Polar metabolites and phospholipids in white adipose tissue of sedentary male F344 rats (HILIC positive mode)

This page covers white fat from six-month-old male Fischer 344 rats kept as sedentary controls during an eight-week treadmill endurance training programme. The controls stood in a non-moving treadmill lane for 15 minutes a day, five days a week, so that their handling matched that of the exercised rats. Metabolites were extracted with a water, acetonitrile and methanol mixture and measured by hydrophilic interaction liquid chromatography–mass spectrometry in positive-ion mode.

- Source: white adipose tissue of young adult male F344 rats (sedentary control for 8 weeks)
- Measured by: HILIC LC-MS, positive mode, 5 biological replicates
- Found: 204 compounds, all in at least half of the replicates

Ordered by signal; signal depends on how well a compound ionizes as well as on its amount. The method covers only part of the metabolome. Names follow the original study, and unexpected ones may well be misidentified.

Rank	Metabolite
1	Phosphocholine
2	Leucine
3	PC 36:2
4	Valine
5	Phenylalanine
6	Isoleucine
7	Tryptophan
8	Glycerophosphocholine
9	SM 34:1;O2
10	Histamine
11	CAR 2:0
12	Tyrosine
13	PE 38:4
14	Carnitine
15	PC O-36:5
16	beta-Alanine
17	LPC 16:0
18	PE P-36:5
19	PE P-38:5
20	Taurine
21	Betaine
22	PE P-38:6
23	LPC 18:0
24	PC 34:3
25	PE 36:2
26	Creatine
27	CAR 4:0
28	SM with a 18:0 acyl chain
29	PC O-38:6
30	Pantothenic acid
31	Choline
32	Nicotinamide
33	Cer 18:1;O2/16:0
34	Cer 18:1;O2/24:1
35	Glutamine
36	GABA
37	PE 36:4
38	ADMA
39	PE 34:2
40	LPC 20:3
41	SM with a 22:1 acyl chain
42	PC 30:0
43	PE P-34:2
44	SM 34:2;O2
45	PE P-38:7
46	Inosine
47	2-Aminoisobutyric acid
48	Adenosine
49	SDMA
50	SM 40:1;O2
51	CAR 6:0
52	PE P-40:7
53	PE 34:0
54	PE P-36:3
55	LPC 18:2
56	LPC 20:4
57	Urocanic acid
58	SM with a 18:1 acyl chain
59	SM 38:1;O2
60	Arginine
61	PC P-38:7
62	CAR 16:0
63	LPC 18:3
64	CAR 18:1
65	Proline
66	LPC 18:1
67	PE 38:6
68	Glutamic acid
69	Creatinine
70	PE 40:6
71	LPE 18:0
72	CAR 8:0
73	PC 32:2
74	PE P-34:3
75	Deoxycytidine
76	Biliverdin
77	PC O-34:3
78	Serotonin
79	Glutathione
80	5'-Methylthioadenosine
81	Lysine
82	Proline betaine
83	N-alpha-Acetylarginine
84	CAR 4:0;OH
85	CAR 5:0
86	CAR 18:0
87	Gamma-butyrobetaine
88	CAR 3:0
89	Alanine
90	Sphingosine
91	CAR 18:2
92	1-Methylnicotinamide
93	LPE 20:4
94	LPE 20:0
95	Trigonelline
96	N1-Acetylspermidine
97	LPE 16:0
98	CAR 14:0
99	Citrulline
100	CAR 3:0;DC
101	Histidine
102	CAR 10:0
103	Cytidine
104	DG 34:1
105	Anserine
106	N6,N6,N6-Trimethyllysine
107	Linoleoyl ethanolamide
108	Methionine
109	Hypotaurine
110	CAR 14:1
111	Aspartic acid
112	5-Methylcytidine
113	LPC 16:1
114	3-Methylhistidine
115	Thiamine
116	Threonine
117	Guanosine
118	CAR 12:0
119	CAR 20:4
120	Kynurenic acid
121	1-Methylhistamine
122	LPE 18:1
123	Asparagine
124	LPC P-18:1
125	Retinol
126	S-Methylcysteine S-oxide
127	Sphinganine
128	Imidazoleacetic acid
129	N-Acetylleucine
130	LPC 20:5
131	Hydroxyproline
132	Glycine
133	Allantoin
134	Xanthine
135	N-Acetylornithine
136	Dimethylglycine
137	SM with a 14:0 acyl chain
138	Serine
139	LPC 14:0
140	N-Acetylhistidine
141	Putrescine
142	S-Adenosylmethionine
143	N-Acetylhistamine
144	Imidazolepropionic acid
145	N-Acetylaspartic acid
146	N1-Methyl-2-pyridone-5-carboxamide
147	Carnosine
148	CAR 14:2
149	Ornithine
150	Glycocholic acid
151	Pipecolic acid
152	5-Methylcytosine
153	Cystine
154	LPE 22:6
155	Uric acid
156	LPC P-16:1
157	N4-Acetylcytidine
158	LPE 18:3
159	LPC 24:0
160	Hippuric acid
161	4-Guanidinobutanoic acid
162	Phenylacetylglycine
163	1-Methyladenosine
164	LPC 20:1
165	Arachidoyl ethanolamide
166	3-Guanidinopropionic acid
167	CAR 20:0
168	NMMA
169	CAR 12:1
170	PS P-36:2
171	LPE 18:2
172	7-Methylguanine
173	Phytosphingosine
174	N-Lauroylglycine
175	C-Glycosyltryptophan
176	Pantothenol
177	N-Methylproline
178	4-Pyridoxic acid
179	CAR 18:1;OH
180	Methylimidazoleacetic acid
181	Guanidoacetic acid
182	Xanthosine
183	21-Deoxycortisol
184	N6-Acetyllysine
185	Pyridoxine
186	Biotin
187	N-Carbamoyl-beta-alanine
188	CAR DC 3:0;Me
189	CAR 16:0;OH
190	Acisoga
191	CAR 5:1
192	Acetylcholine
193	Glutamyl-lysine
194	CAR 7:0
195	N6,N6-Dimethyllysine
196	Methionine sulfoxide
197	N-Acetylputrescine
198	Ala-Ala
199	Nicotinic acid
200	N6-Methyllysine
201	Biopterin
202	N-Acetylserotonin
203	Methylguanidine
204	4-Aminohippuric acid

Phosphocholine ranks well ahead of everything else, followed by leucine, PC 36:2, valine and phenylalanine. Glycerophosphocholine, sphingomyelin and short-chain carnitines also rank high, in keeping with choline and fatty acid handling in fat cells. Triacylglycerols, the bulk of adipose lipid, are not measured by this polar method.